Uracil-DNA glycosylase (ung-1), Caenorhabditis elegans

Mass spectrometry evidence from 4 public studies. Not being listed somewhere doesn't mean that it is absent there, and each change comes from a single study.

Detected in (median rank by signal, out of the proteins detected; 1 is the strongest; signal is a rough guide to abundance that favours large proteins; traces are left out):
• young adult [#3400 of 5400 (1 study)]
• whole organism [#3500 of 5300 (1 study)]

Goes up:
• day 6 vs day 0, wild type, in insoluble protein aggregates from Caenorhabditis elegans: 2.4× (n=3)
• 200 µg/mL silica nanoparticles vs water mock control, in whole 4-day-old adult Caenorhabditis elegans EG1285 unc-47p::GFP GABAergic reporter worms: 1.8× (n=6)
• cisplatin (300 ug/ml, 6 h) vs untreated, in sek-1 mutants, in 1-day-old adult Caenorhabditis elegans sek-1 mutant worms: 1.4× (n=4)